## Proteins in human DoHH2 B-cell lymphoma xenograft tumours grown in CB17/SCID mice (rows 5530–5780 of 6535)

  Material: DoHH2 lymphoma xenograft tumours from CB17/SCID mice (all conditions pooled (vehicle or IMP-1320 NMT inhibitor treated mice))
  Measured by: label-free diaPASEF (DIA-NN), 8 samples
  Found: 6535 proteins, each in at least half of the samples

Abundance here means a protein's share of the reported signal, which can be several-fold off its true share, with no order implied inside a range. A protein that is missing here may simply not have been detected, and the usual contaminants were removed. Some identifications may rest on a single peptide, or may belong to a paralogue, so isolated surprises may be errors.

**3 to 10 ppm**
  ABCC1 – Multidrug resistance-associated protein 1
  ABHD12 – Lysophosphatidylserine lipase ABHD12
  ACBD5 – Acyl-CoA-binding domain-containing protein 5
  ACP2 – Lysosomal acid phosphatase
  ACTMAP – Actin maturation protease
  ALG1 – Chitobiosyldiphosphodolichol beta-mannosyltransferase
  AMBRA1 – Activating molecule in BECN1-regulated autophagy protein 1
  APEX2 – DNA-(apurinic or apyrimidinic site) endonuclease 2
  APLP2 – Amyloid beta precursor like protein 2
  ARL6IP1 – ADP-ribosylation factor-like protein 6-interacting protein 1
  ARSA – Arylsulfatase A
  ASB6 – Ankyrin repeat and SOCS box protein 6
  ASB8 – Ankyrin repeat and SOCS box protein 8
  ASPM – Abnormal spindle-like microcephaly-associated protein
  ATG2B – Autophagy-related protein 2 homolog B
  ATP1B1 – Sodium/potassium-transporting ATPase subunit beta-1
  ATP6V0A1 – V-type proton ATPase 116 kDa subunit a 1
  ATRX – Transcriptional regulator ATRX
  AVEN – Cell death regulator Aven
  BAK1 – Bcl-2 homologous antagonist/killer
  BAP1 – Ubiquitin carboxyl-terminal hydrolase BAP1
  BBLN – Bublin coiled-coil protein
  BCAS4 – Breast carcinoma-amplified sequence 4
  BCL6 – B-cell lymphoma 6 protein
  BDP1 – Transcription factor TFIIIB component B'' homolog
  BICRAL – BRD4-interacting chromatin-remodeling complex-associated protein-like
  BPNT2 – Golgi-resident adenosine 3',5'-bisphosphate 3'-phosphatase
  BRD7 – Bromodomain-containing protein 7
  BTBD2 – BTB/POZ domain-containing protein 2
  C9orf72 – Guanine nucleotide exchange factor C9orf72
  CACNA2D1 – Voltage-dependent calcium channel subunit alpha-2/delta-1
  CAMLG – Guided entry of tail-anchored proteins factor CAMLG
  CASP8AP2 – CASP8-associated protein 2
  CCNC – Cyclin-C
  CDIN1 – CDAN1-interacting nuclease 1
  CDKN2D – Cyclin-dependent kinase 4 inhibitor D
  CENPQ – Centromere protein Q
  CEP350 – Centrosome-associated protein 350
  CFAP36 – Cilia- and flagella-associated protein 36
  CHKB – Choline/ethanolamine kinase
  CINP – Cyclin-dependent kinase 2-interacting protein
  CLASRP – CLK4-associating serine/arginine rich protein
  CLK3 – Dual specificity protein kinase CLK3
  CMTR2 – Cap-specific mRNA (nucleoside-2'-O-)-methyltransferase 2
  CNNM3 – Metal transporter CNNM3
  COA3 – Cytochrome c oxidase assembly factor 3 homolog, mitochondrial
  COL5A2 – Collagen alpha-2(V) chain
  COMMD2 – COMM domain-containing protein 2
  CRCP – DNA-directed RNA polymerase III subunit RPC9
  CRTC1 – CREB-regulated transcription coactivator 1
  CRTC3 – CREB-regulated transcription coactivator 3
  CTSE – Cathepsin E
  CUSTOS – Protein CUSTOS
  CXXC5 – CXXC-type zinc finger protein 5
  DDX12P/DDX11L8 – Putative ATP-dependent DNA helicase DDX12
  DDX51 – ATP-dependent RNA helicase DDX51
  DEPTOR – DEP domain-containing mTOR-interacting protein
  DHX40 – Probable ATP-dependent RNA helicase DHX40
  DNAAF2 – Protein kintoun
  DNAJC24 – DnaJ homolog subfamily C member 24
  DNAJC5 – DnaJ homolog subfamily C member 5
  DNTTIP2 – Deoxynucleotidyltransferase terminal-interacting protein 2
  DPH7 – Diphthine methyltransferase
  EDEM1 – ER degradation-enhancing alpha-mannosidase-like protein 1
  EFEMP1 – EGF-containing fibulin-like extracellular matrix protein 1
  EI24 – Etoposide-induced protein 2.4 homolog
  ELMOD2 – ELMO domain-containing protein 2
  EMC7 – Endoplasmic reticulum membrane protein complex subunit 7
  EPX – Eosinophil peroxidase
  ESCO1 – N-acetyltransferase ESCO1
  ETNK1 – Ethanolamine kinase 1
  FAM110A – Protein FAM110A
  FAM118B – Protein FAM118B
  FBLN2 – Fibulin-2
  FBXO28 – F-box only protein 28
  FBXO42 – F-box only protein 42
  FBXW9 – F-box/WD repeat-containing protein 9
  FCF1 – rRNA-processing protein FCF1 homolog
  FIBP – Acidic fibroblast growth factor intracellular-binding protein
  FPGT – Fucose-1-phosphate guanylyltransferase
  GABPB2 – GA-binding protein subunit beta-2
  GALC – Galactocerebrosidase
  GID4 – Glucose-induced degradation protein 4 homolog
  GLIPR2 – Golgi-associated plant pathogenesis-related protein 1
  GNA11/GNAQ – Guanine nucleotide-binding protein subunit alpha-11
  GUF1 – Translation factor GUF1, mitochondrial
  H2AX/H2AC1 – Histone H2AX
  HCFC2 – Host cell factor 2
  HDC – Histidine decarboxylase
  HECA – Headcase protein homolog
  HIRA – Protein HIRA
  HLCS – Biotin--protein ligase
  HTT – Huntingtin
  IFT20 – Intraflagellar transport protein 20 homolog
  ILRUN – Protein ILRUN
  ING4 – Inhibitor of growth protein 4
  ITPKB – Inositol-trisphosphate 3-kinase B
  ITPR2 – Inositol 1,4,5-trisphosphate-gated calcium channel ITPR2
  KIAA0930 – Uncharacterized protein KIAA0930
  KIFBP – KIF-binding protein
  KLHDC10 – Kelch domain-containing protein 10
  KLHDC3 – Kelch domain-containing protein 3
  KLHDC4 – Kelch domain-containing protein 4
  KLHL12 – Kelch-like protein 12
  KLHL40 – Kelch-like protein 40
  KLHL5 – Kelch-like protein 5
  KLHL7 – Kelch-like protein 7
  KMT2B – Histone-lysine N-methyltransferase 2B
  KNOP1 – Lysine-rich nucleolar protein 1
  KRIT1 – Krev interaction trapped protein 1
  L3HYPDH – Trans-3-hydroxy-L-proline dehydratase
  LGALSL – Galectin-related protein
  LIMD1 – LIM domain-containing protein 1
  LIN37 – Protein lin-37 homolog
  LTN1 – E3 ubiquitin-protein ligase listerin
  LZTFL1 – Leucine zipper transcription factor-like protein 1
  MARK1 – Serine/threonine-protein kinase MARK1
  MARK3 – MAP/microtubule affinity-regulating kinase 3
  MCRIP2 – MAPK regulated corepressor interacting protein 2
  MEX3C – RNA-binding E3 ubiquitin-protein ligase MEX3C
  MIS18BP1 – Mis18-binding protein 1
  MLLT1 – Protein ENL
  MLST8 – Target of rapamycin complex subunit LST8
  MRNIP – MRN complex-interacting protein
  MTFR1L – Mitochondrial fission regulator 1-like
  MTG2 – Mitochondrial ribosome-associated GTPase 2
  MUTYH – Adenine DNA glycosylase
  MYOZ1 – Myozenin-1
  MZT2A – Mitotic-spindle organizing protein 2A
  NAB2 – NGFI-A-binding protein 2
  NAF1 – H/ACA ribonucleoprotein complex non-core subunit NAF1
  NATD1 – Protein NATD1
  NAXD – ATP-dependent (S)-NAD(P)H-hydrate dehydratase
  NDUFAF1 – Complex I intermediate-associated protein 30, mitochondrial
  NDUFB11 – NADH dehydrogenase [ubiquinone] 1 beta subcomplex subunit 11, mitochondrial
  NHLRC3 – NHL repeat-containing protein 3
  NIPSNAP3B – Protein NipSnap homolog 3B
  NOC4L – Nucleolar complex protein 4 homolog
  NOM1 – Nucleolar MIF4G domain-containing protein 1
  NRM – Nurim
  NSL1 – Kinetochore-associated protein NSL1 homolog
  NTAN1 – Protein N-terminal asparagine amidohydrolase
  NUDT7 – Peroxisomal coenzyme A diphosphatase NUDT7
  OSBPL1A – Oxysterol-binding protein-related protein 1
  PACSIN3 – Protein kinase C and casein kinase substrate in neurons protein 3
  PAOX – Peroxisomal N(1)-acetyl-spermine/spermidine oxidase
  PGM5 – Phosphoglucomutase-like protein 5
  PHF21A – PHD finger protein 21A
  PHKA1 – Phosphorylase b kinase regulatory subunit alpha, skeletal muscle isoform
  PIK3R2 – Phosphatidylinositol 3-kinase regulatory subunit beta
  PIP5K1C – Phosphatidylinositol 4-phosphate 5-kinase type-1 gamma
  PIR – Pirin
  PLCL2 – Inactive phospholipase C-like protein 2
  PMM1 – Phosphomannomutase 1
  PNPLA2 – Patatin-like phospholipase domain-containing protein 2
  PODN – Podocan
  POGLUT2 – Protein O-glucosyltransferase 2
  POLRMT – DNA-directed RNA polymerase, mitochondrial
  PPFIBP1 – Liprin-beta-1
  PPHLN1 – Periphilin-1
  PPP1R13L – RelA-associated inhibitor
  PPP2R3C – Serine/threonine-protein phosphatase 2A regulatory subunit B'' subunit gamma
  PRKRIP1 – PRKR-interacting protein 1
  PRORP – Mitochondrial ribonuclease P catalytic subunit
  PRPF38B – Pre-mRNA-splicing factor 38B
  PRX – Periaxin
  PSRC1 – Proline/serine-rich coiled-coil protein 1
  PTPRA – Receptor-type tyrosine-protein phosphatase alpha
  RAB31 – Ras-related protein Rab-31
  RALBP1 – RalA-binding protein 1
  RASGRP2 – RAS guanyl-releasing protein 2
  RBM15B – Putative RNA-binding protein 15B
  RBM23 – Probable RNA-binding protein 23
  RECQL4 – ATP-dependent DNA helicase Q4
  RGP1 – RAB6A-GEF complex partner protein 2
  RNASE4 – Ribonuclease 4
  RNF146 – E3 ubiquitin-protein ligase RNF146
  RNF187 – E3 ubiquitin-protein ligase RNF187
  RNF41 – E3 ubiquitin-protein ligase NRDP1
  RUFY3 – Protein RUFY3
  S1PR2 – Sphingosine 1-phosphate receptor 2
  SARM1 – NAD(+) hydrolase SARM1
  SDAD1 – Protein SDA1 homolog
  SERPINB5 – Serpin B5
  SESN3 – Sestrin-3
  SFT2D3 – Vesicle transport protein SFT2C
  SH3PXD2B/SH3PXD2A – SH3 and PX domain-containing protein 2B
  SHARPIN – Sharpin
  SHTN1 – Shootin-1
  SKAP2 – Src kinase-associated phosphoprotein 2
  SLC2A6 – Solute carrier family 2, facilitated glucose transporter member 6
  SLC37A4 – Glucose-6-phosphate exchanger SLC37A4
  SLX4 – Structure-specific endonuclease subunit SLX4
  SMARCAD1 – SWI/SNF-related matrix-associated actin-dependent regulator of chromatin subfamily A containing DEAD/H box 1
  SPATA20 – Spermatogenesis-associated protein 20
  SPOUT1 – 28S rRNA (uridine-N(3))-methyltransferase
  SPTB – Spectrin beta chain, erythrocytic
  SPTBN2 – Spectrin beta chain, non-erythrocytic 2
  SRSF8 – Serine/arginine-rich splicing factor 8
  STIM2 – Stromal interaction molecule 2
  STK35 – Serine/threonine-protein kinase 35
  STX16 – Syntaxin-16
  STXBP5 – Syntaxin-binding protein 5
  SUMF1 – Formylglycine-generating enzyme
  TAF10 – Transcription initiation factor TFIID subunit 10
  TAOK2 – Serine/threonine-protein kinase TAO2
  TBC1D10B – TBC1 domain family member 10B
  TBC1D17 – TBC1 domain family member 17
  TCF19 – Transcription factor 19
  TCF20 – Transcription factor 20
  TGFBI – Transforming growth factor-beta-induced protein ig-h3
  TIMM10B – Mitochondrial import inner membrane translocase subunit Tim10 B
  TIMM17B – Mitochondrial import inner membrane translocase subunit Tim17-B
  TIMMDC1 – Complex I assembly factor TIMMDC1, mitochondrial
  TMCO6 – Transmembrane and coiled-coil domain-containing protein 6
  TMEM209 – Transmembrane protein 209
  TMEM223 – Transmembrane protein 223
  TONSL – Tonsoku-like protein
  TOX – Thymocyte selection-associated high mobility group box protein TOX
  TPMT – Thiopurine S-methyltransferase
  TRAPPC13 – Trafficking protein particle complex subunit 13
  TRDMT1 – tRNA (cytosine(38)-C(5))-methyltransferase
  TSC1 – Hamartin
  TSPYL1 – Testis-specific Y-encoded-like protein 1
  TSTD2 – Thiosulfate sulfurtransferase/rhodanese-like domain-containing protein 2
  TTC38 – Tetratricopeptide repeat protein 38
  TTI2 – TELO2-interacting protein 2
  TUSC2 – Tumor suppressor candidate 2
  UBE2L6 – Ubiquitin/ISG15-conjugating enzyme E2 L6
  UBE3C – Ubiquitin-protein ligase E3C
  UBN2 – Ubinuclein-2
  UBXN6 – UBX domain-containing protein 6
  UFSP2 – Ufm1-specific protease 2
  URGCP – Up-regulator of cell proliferation
  UTP15 – U3 small nucleolar RNA-associated protein 15 homolog
  UTP25 – U3 small nucleolar RNA-associated protein 25 homolog
  UTP3 – Something about silencing protein 10
  VAV3 – Guanine nucleotide exchange factor VAV3
  VPS37A – Vacuolar protein sorting-associated protein 37A
  VPS51 – Vacuolar protein sorting-associated protein 51 homolog
  VPS53 – Vacuolar protein sorting-associated protein 53 homolog
  VTI1B – Vesicle transport through interaction with t-SNAREs homolog 1B
  XKR6 – XK-related protein 6
  XRCC2 – DNA repair protein XRCC2
  YBEY – Endoribonuclease YbeY
  YEATS2 – YEATS domain-containing protein 2
  YTHDC2 – 3'-5' RNA helicase YTHDC2
  ZBTB1 – Zinc finger and BTB domain-containing protein 1
  ZC3H12D – Probable ribonuclease ZC3H12D
  ZCCHC9 – Zinc finger CCHC domain-containing protein 9
  ZNF654 – Zinc finger protein 654